# TG 22:6_18:2_16:0

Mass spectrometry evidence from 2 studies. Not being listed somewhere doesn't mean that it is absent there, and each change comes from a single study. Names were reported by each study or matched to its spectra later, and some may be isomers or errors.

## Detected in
• blood plasma (Homo sapiens) [1 study]
• lung (Mus musculus) [1 study]
• lung (Mus musculus with Mycobacterium tuberculosis) [1 study]